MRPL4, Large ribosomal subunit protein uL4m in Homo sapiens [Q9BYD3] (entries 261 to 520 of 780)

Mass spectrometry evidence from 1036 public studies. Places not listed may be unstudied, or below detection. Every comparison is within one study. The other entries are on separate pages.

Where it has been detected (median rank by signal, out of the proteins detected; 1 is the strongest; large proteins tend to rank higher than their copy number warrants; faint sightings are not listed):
- left ventricle	no. 2000 of 5000 (5 studies, 1800 to 4200)
- microglia	no. 2500 of 7200 (1 study)
- HT-1080 cells	no. 2400 of 6600 (4 studies, 1900 to 3300)
- SK-MEL-147 cells	no. 2600 of 8000 (1 study)
- colorectal cancer organoids	no. 2300 of 6300 (2 studies, 1600 to 3000)
- left atrium	no. 2100 of 5300 (1 study)
- EA.hy926 cells	no. 2600 of 7900 (2 studies)
- glioblastoma primary cells	no. 1600 of 3200 (1 study)
- urothelial tumoroids	no. 1800 of 3800 (1 study)
- JJN-3 cells	no. 2700 of 8400 (1 study)
- WPMY-1 cells	no. 1600 of 3100 (1 study)
- MD55A3 cells	no. 2600 of 7700 (1 study)
- craniopharyngioma	no. 1800 of 3600 (1 study)
- brown adipocytes	no. 1600 of 3100 (1 study)
- lung tumor	no. 2200 of 5700 (4 studies, 220 to 3000)
- iPSC-derived podocytes	no. 1700 of 3400 (1 study)
- iPSC-derived cardiomyocyte differentiation culture	no. 1900 of 4400 (1 study)
- subcutaneous adipose tissue	no. 1900 of 3900 (1 study)
- heart	no. 1900 of 4200 (3 studies, 1700 to 2900)
- RKO cells	no. 2100 of 5200 (7 studies, 1600 to 2300)
- renal proximal tubular epithelial cells	no. 2400 of 6400 (1 study)
- medulloblastoma tumor	no. 2700 of 8300 (1 study)
- endothelial cells	no. 2000 of 4300 (1 study)
- low-grade serous ovarian carcinoma cell lines	no. 2200 of 5500 (1 study)
- granulosa cells	no. 1900 of 4000 (2 studies, 1700 to 2100)
- VM-Cub-1 cells	no. 1500 of 2400 (1 study)
- head and neck squamous cell carcinoma tumor	no. 2900 of 9200 (1 study)
- HFFF-TERT fibroblasts (Homo sapiens with human cytomegalovirus)	no. 2300 of 5800 (1 study)
- ERα-CALUX cells	no. 2100 of 4700 (1 study)
- lymphoma cell lines	no. 2900 of 9100 (1 study)
- lung endothelial cells	no. 2800 of 8500 (1 study)
- A431 cells	no. 2700 of 7900 (3 studies, 1400 to 2700)
- brain organoids (Homo sapiens with Oropouche virus)	no. 2200 of 5200 (1 study)
- CHLA-266 cells	no. 1600 of 2700 (1 study)
- low-grade serous ovarian cancer cells	no. 1800 of 3400 (1 study)
- iPSC-derived neurons	no. 2500 of 6800 (6 studies, 2000 to 2900)
- CD8+ CAR-T cells	no. 2400 of 6400 (1 study)
- kidney tubulointerstitium	no. 2500 of 6800 (1 study)
- HCC1937 cells	no. 1900 of 4100 (1 study)
- PeTa cells	no. 1800 of 3700 (1 study)
- NCI-H838 cells	no. 1700 of 3100 (1 study)
- neural stem cells	no. 2800 of 8400 (2 studies, 2500 to 3000)
- skeletal muscle fibers	no. 1400 of 2100 (2 studies, 1300 to 1400)
- cultured breast cell line	no. 2500 of 6900 (1 study)
- AML cells	no. 2300 of 6000 (3 studies, 1400 to 2400)
- skull	no. 1700 of 3300 (1 study)
- keratinocytes	no. 2000 of 4200 (3 studies, 1500 to 2500)
- HepaRG cells	no. 1400 of 2200 (2 studies, 1400 to 1500)
- kidney endothelial cells	no. 2800 of 8500 (1 study)
- H460 cells	no. 2100 of 4800 (2 studies, 1900 to 2300)
- Expi293F cells	no. 1800 of 3400 (1 study)
- SW1990 cells	no. 2600 of 7000 (1 study)
- H226 cells	no. 1700 of 3100 (1 study)
- AMO-1 cells	no. 1900 of 3900 (2 studies, 1600 to 2300)
- LN-229 cells	no. 1600 of 2900 (1 study)
- bronchial epithelial cells (Homo sapiens with Severe acute respiratory syndrome-related coronavirus)	no. 2300 of 5400 (1 study)
- Huh7 cells (Homo sapiens with Severe acute respiratory syndrome coronavirus 2)	no. 2400 of 5900 (2 studies, 2100 to 2600)
- PLB-985 cells	no. 2400 of 5900 (1 study)
- NCI-H2030 cells	no. 2300 of 5600 (2 studies, 1600 to 3000)
- Flp-In T-REx 293 cells	no. 2800 of 8300 (1 study)
- OCI-AML3 cells	no. 2000 of 4100 (3 studies, 1200 to 2700)
- neural progenitor cells	no. 2600 of 7300 (3 studies, 1700 to 2700)
- H4 neuroglioma cells	no. 1800 of 3500 (1 study)
- K562 cells	no. 2400 of 6100 (18 studies, middle half 2100 to 2900)
- naive pluripotent stem cells	no. 2000 of 4300 (1 study)
- DLD-1 cells	no. 2000 of 4200 (8 studies, middle half 1900 to 2200)
- WM-266-4 cells	no. 1500 of 2500 (1 study)
- valve interstitial cells	no. 2700 of 7600 (1 study)
- BT-20 cells	no. 2400 of 6000 (2 studies, 1500 to 3300)
- bronchial epithelial cells (Homo sapiens with Severe acute respiratory syndrome coronavirus 2)	no. 2300 of 5400 (1 study)
- RCC4 cells	no. 2500 of 6300 (1 study)
- lung adenocarcinoma cells	no. 2600 of 7100 (2 studies, 2500 to 2800)
- trophectoderm stem cells	no. 1700 of 3000 (1 study)
- GAMG cells	no. 2600 of 7000 (2 studies, 2600 to 2700)
- AGS cells	no. 2300 of 5300 (3 studies, 2100 to 2400)
- dermal fibroblasts	no. 2400 of 5800 (6 studies, 1400 to 3800)
- SW480 and SW620 cells	no. 1900 of 3700 (1 study)
- CCRF-CEM cells	no. 1900 of 3600 (1 study)
- cardiac fibroblasts	no. 2000 of 3900 (1 study)
- JSQ-3 cells	no. 1800 of 3300 (1 study)
- Flp-In 293 cells	no. 2800 of 7700 (1 study)
- HK-2 cells (Homo sapiens with Severe acute respiratory syndrome coronavirus 2)	no. 2100 of 4300 (1 study)
- MOLT-16 cells	no. 1800 of 3400 (1 study)
- Panc 10.05 cells	no. 2300 of 5500 (1 study)
- NUGC-4 cells	no. 1500 of 2300 (1 study)
- liver metastasis	no. 2700 of 7000 (1 study)
- substantia nigra	no. 2300 of 5200 (1 study)
- 1411H cells	no. 1500 of 2100 (1 study)
- CA1 region of hippocampus	no. 2300 of 5300 (1 study)
- kidney	no. 2100 of 4500 (3 studies, 1900 to 2500)
- NLF cells	no. 1900 of 3600 (1 study)
- cardiac organoids	no. 2300 of 5200 (2 studies, 2200 to 2500)
- exocrine pancreas parenchyma	no. 2500 of 5900 (1 study)
- SeAx cells	no. 1900 of 3500 (1 study)
- endometrium	no. 2000 of 4000 (1 study)
- aortic endothelial cells	no. 2500 of 6100 (2 studies, 1900 to 3100)
- HSB-2 cells	no. 1800 of 3300 (1 study)
- choroid plexus organoids	no. 2500 of 6300 (1 study)
- H1299 cells	no. 2700 of 7300 (3 studies, 2200 to 3300)
- HPAC cells	no. 2500 of 6100 (1 study)
- neuroblastoma cells	no. 2000 of 3800 (1 study)
- A375 cells	no. 2500 of 6000 (13 studies, middle half 1800 to 2800)
- KARPAS-45 cells	no. 1900 of 3400 (1 study)
- TEX cells	no. 2700 of 6800 (1 study)
- astrocytes	no. 2200 of 4800 (2 studies, 1900 to 2600)
- podocytes	no. 1600 of 2400 (1 study)
- induced neurons	no. 2700 of 6700 (4 studies, 2200 to 4700)
- KGN cells	no. 2100 of 4100 (3 studies, 1700 to 2400)
- urothelial tumor cells	no. 2000 of 3700 (1 study)
- ovarian tumor	no. 2800 of 7300 (3 studies, 2700 to 2800)
- esophagus	no. 2200 of 4600 (2 studies, 2200 to 2300)
- iPS cells	no. 2000 of 3800 (4 studies, 1700 to 2400)
- Kasumi-1 cells	no. 2400 of 5200 (2 studies, 1400 to 3300)
- olfactory neuroepithelial cells	no. 1800 of 2900 (1 study)
- temporal artery	no. 2100 of 4200 (1 study)
- brain endothelial cells	no. 3000 of 8500 (1 study)
- GP2d cells	no. 2600 of 6200 (1 study)
- SIG-M5 cells	no. 2500 of 5800 (1 study)
- ChiPS4 cells	no. 2000 of 3900 (1 study)
- lentoid bodies	no. 3100 of 8700 (1 study)
- trophoblast stem cells	no. 2400 of 5200 (2 studies, 2200 to 2600)
- right atrium	no. 2400 of 5200 (2 studies, 2000 to 2700)
- medulloblastoma	no. 2900 of 7700 (2 studies, 2700 to 3100)
- MDA-MB-231 cells	no. 2400 of 5100 (23 studies, middle half 2000 to 2900)
- Caco-2 cells (Homo sapiens with Severe acute respiratory syndrome coronavirus 2)	no. 2400 of 5100 (4 studies, 1500 to 3100)
- peripheral blood leukocytes	no. 2100 of 4100 (1 study)
- SUP-T1 cells	no. 1800 of 3100 (1 study)
- MM.1S cells	no. 2400 of 5400 (7 studies, 1600 to 3500)
- RERF-LC-KJ cells	no. 1900 of 3300 (1 study)
- brainstem organoids	no. 1800 of 3000 (1 study)
- ACHN cells	no. 1900 of 3400 (1 study)
- MUTZ-3 cells	no. 2200 of 4200 (1 study)
- trophectoderm-like cells	no. 3100 of 8600 (1 study)
- OVSAHO cells	no. 2400 of 5000 (1 study)
- hTERT RPE-1 cells	no. 2800 of 7100 (3 studies, 2300 to 4000)
- intestinal organoid monolayers (Homo sapiens with microbial community)	no. 2700 of 6300 (1 study)
- monocyte-derived macrophages	no. 2400 of 5000 (6 studies, 1300 to 3200)
- hippocampus	no. 2500 of 5300 (1 study)
- naive T cells	no. 2500 of 5400 (1 study)
- mobilized peripheral blood CD34+ cells	no. 3100 of 8300 (1 study)
- MKN45 cells	no. 1700 of 2400 (1 study)
- SK-N-SH cells (Homo sapiens with Severe acute respiratory syndrome coronavirus 2)	no. 2300 of 4600 (1 study)
- 143B cells	no. 2300 of 4500 (1 study)
- bone marrow mesenchymal stem cells	no. 2100 of 4000 (3 studies, 1200 to 3200)
- pancreatic neuroendocrine neoplasm	no. 2800 of 7000 (1 study)
- pericytes (Homo sapiens with Human immunodeficiency virus 1 with Severe acute respiratory syndrome coronavirus 2)	no. 2700 of 6500 (1 study)
- NB1 cells	no. 3100 of 8300 (2 studies, 2100 to 4200)
- GSC456 glioblastoma stem cells	no. 2900 of 7000 (1 study)
- Huh7 cells (Homo sapiens with MERS coronavirus)	no. 2800 of 6900 (1 study)
- cerebral organoids	no. 2800 of 6500 (6 studies, 1700 to 4100)
- Hs 578T cells	no. 2600 of 5800 (1 study)
- pancreas	no. 2700 of 6200 (3 studies, 810 to 3800)
- leukemic stem/progenitor cells	no. 3000 of 7800 (1 study)
- UT-7 cells	no. 2600 of 5900 (1 study)
- internal thoracic artery endothelial cells	no. 1900 of 3000 (1 study)
- pericytes (Homo sapiens with Severe acute respiratory syndrome coronavirus 2)	no. 2800 of 6500 (1 study)
- PEER cells	no. 2000 of 3400 (1 study)
- SW48 cells	no. 2000 of 3400 (1 study)
- conventional CD4+ T cells	no. 1900 of 3000 (1 study)
- telencephalic organoids	no. 2700 of 5900 (1 study)
- lung microvascular endothelial cells	no. 2400 of 4600 (1 study)
- hepatocyte spheroids	no. 1900 of 3100 (2 studies, 1700 to 2200)
- THP-1 macrophages	no. 2400 of 4900 (7 studies, 1800 to 3500)
- endothelial colony forming cells	no. 3200 of 8300 (1 study)
- A673 cells	no. 2700 of 5900 (2 studies, 2300 to 3000)
- ALL-SIL cells	no. 2000 of 3300 (1 study)
- SCC61 cells	no. 2000 of 3300 (1 study)
- JeKo-1 cells	no. 2600 of 5500 (1 study)
- OCI cells	no. 1900 of 2900 (1 study)
- NB4 cells	no. 2400 of 4900 (2 studies, 2200 to 2700)
- hepatocytes	no. 2300 of 4500 (5 studies, 2100 to 3000)
- Caki-1 cells	no. 2000 of 3400 (1 study)
- pancreatic islets	no. 2700 of 5800 (2 studies, 2600 to 2700)
- SCC13 cells	no. 2300 of 4400 (1 study)
- MCF7 and T47D cells	no. 3000 of 7400 (1 study)
- SiHa cells (Homo sapiens with Human papillomavirus type 16)	no. 2200 of 3900 (1 study)
- CD3+ T cells	no. 2000 of 3100 (1 study)
- primary hepatocytes	no. 2600 of 5400 (2 studies, 2100 to 3100)
- DKFZ-BT40 cells	no. 2600 of 5600 (1 study)
- parietal cortex	no. 2100 of 3700 (1 study)
- regulatory T cells	no. 2000 of 3100 (1 study)
- osteosarcoma cells	no. 3000 of 7100 (1 study)
- CD4+ T cells	no. 3100 of 7700 (2 studies, 2400 to 3800)
- A431/CCKBR cells	no. 2100 of 3500 (1 study)
- kidney tubules	no. 2500 of 5000 (1 study)
- iPSC-derived macrophages	no. 2600 of 5300 (3 studies, 2000 to 2600)
- KG-1 cells	no. 2800 of 6000 (1 study)
- melanoma	no. 2800 of 6100 (2 studies, 2100 to 3500)
- memory T cells	no. 2600 of 5500 (1 study)
- THP-1 cells	no. 2500 of 5000 (16 studies, middle half 1800 to 3200)
- liver endothelial cells	no. 3300 of 8400 (1 study)
- THP-1 macrophages (Homo sapiens with Vaccinia virus)	no. 3000 of 7200 (1 study)
- BJ-5ta cells	no. 2900 of 6400 (1 study)
- adrenal gland	no. 2800 of 6300 (3 studies, 2400 to 4400)
- left ventricle myocardium	no. 1800 of 2700 (1 study)
- iPSC-derived myoblasts	no. 2700 of 5700 (1 study)
- LM2 cells	no. 3100 of 7400 (1 study)
- 1BR3-hTERT cells	no. 3100 of 7400 (1 study)
- QH cells	no. 2100 of 3500 (1 study)
- OCI-AML5 cells	no. 2800 of 5900 (1 study)
- blood outgrowth endothelial cells	no. 3300 of 8300 (1 study)
- ME-1 cells	no. 2700 of 5800 (1 study)
- iPSC-derived midbrain dopaminergic neurons	no. 3000 of 6800 (2 studies, 2000 to 3900)
- cholangiocytes	no. 3100 of 7500 (1 study)
- SNU-C5 cells (Homo sapiens with Escherichia coli)	no. 3500 of 9100 (1 study)
- Caki-2 cells	no. 2100 of 3300 (1 study)
- right atrial appendage	no. 2300 of 3900 (1 study)
- skin fibroblasts	no. 2400 of 4500 (6 studies, 2000 to 5400)
- SQ20B cells	no. 2100 of 3200 (1 study)
- pancreatic duct-like organoids	no. 2600 of 5200 (2 studies, 2300 to 2900)
- giant cell tumor of bone cells	no. 3000 of 7000 (1 study)
- LPS141 cells	no. 3300 of 8200 (1 study)
- KURAMOCHI cells	no. 2600 of 5100 (1 study)
- chronic lymphocytic leukemia cells	no. 2300 of 4000 (2 studies, 2200 to 2400)
- imBMEP-A cells	no. 2200 of 3500 (1 study)
- T2 cells	no. 2500 of 4700 (1 study)
- pancreatic stellate cells	no. 2400 of 4200 (1 study)
- CD34+ bone marrow cells	no. 2300 of 4100 (1 study)
- vertebra bone marrow	no. 2700 of 5400 (1 study)
- AsPC-1 cells	no. 2700 of 5300 (2 studies, 1400 to 4000)
- SKOV3-IP1 cells	no. 2900 of 6300 (1 study)
- Jurkat cells	no. 3000 of 6700 (12 studies, middle half 2200 to 3700)
- entorhinal cortex	no. 2600 of 4800 (1 study)
- DKFZ-BT66 cells	no. 2800 of 5700 (1 study)
- bone marrow plasma cells	no. 2500 of 4400 (2 studies, 1700 to 3200)
- SD-1 cells	no. 2800 of 5700 (1 study)
- H1975 cells	no. 2000 of 3000 (1 study)
- spleen	no. 2100 of 3200 (1 study)
- RS4;11 cells	no. 2800 of 5800 (1 study)
- EOL-1 cells	no. 2900 of 5900 (1 study)
- P12-ICHIKAWA cells	no. 2200 of 3300 (1 study)
- colorectal tumor	no. 2900 of 6100 (3 studies, 2000 to 3100)
- A-498 cells	no. 2700 of 5300 (2 studies, 2000 to 3500)
- SK-MEL-2 cells	no. 3000 of 6600 (1 study)
- astrocytes (Homo sapiens with Human immunodeficiency virus 1 with Severe acute respiratory syndrome coronavirus 2)	no. 2800 of 5600 (1 study)
- MOLT-4 cells	no. 2800 of 5600 (2 studies, 2400 to 3200)
- macrophages	no. 2300 of 3600 (2 studies, 2000 to 2500)
- intracellular in epithelial cells (Pseudomonas aeruginosa with Homo sapiens)	no. 2500 of 4200 (1 study)
- MKL-1 cells (Homo sapiens with Merkel cell polyomavirus)	no. 2400 of 3900 (1 study)
- lung	no. 3200 of 7300 (4 studies, 1700 to 5400)
- KG-1a cells	no. 2900 of 6000 (1 study)
- ML-2 cells	no. 2900 of 5800 (1 study)
- mesenchymal stem cells	no. 2600 of 4800 (4 studies, 1500 to 4100)
- colon mucosa	no. 2400 of 4100 (2 studies, 1900 to 3000)
- iPSC-derived microglia	no. 3100 of 6700 (2 studies, 2100 to 4200)
- SNU-C5 cells	no. 3400 of 8000 (1 study)
- soleus muscle	no. 2300 of 3600 (1 study)
- astrocytes (Homo sapiens with Severe acute respiratory syndrome coronavirus 2)	no. 2900 of 5600 (1 study)
- NCI-H1650 cells	no. 2200 of 3300 (1 study)
- HaCaT cells (Homo sapiens with Human alphaherpesvirus 1)	no. 3100 of 6600 (1 study)
- cardiac endothelial cells	no. 3500 of 8400 (1 study)
- IGROV1 cells	no. 2800 of 5200 (1 study)
- Tig120 fibroblasts	no. 2300 of 3500 (1 study)
- anterior lens capsule	no. 2900 of 5500 (1 study)
- OCI-Ly1 cells	no. 3500 of 7900 (1 study)
- Ewing sarcoma cells	no. 3300 of 7300 (1 study)
- HPB-ALL cells	no. 2200 of 3200 (1 study)
- cervical squamous cell carcinoma cells	no. 3100 of 6300 (1 study)
- exocrine pancreas	no. 3200 of 6700 (1 study)
- ECRF24 cells	no. 2200 of 3300 (1 study)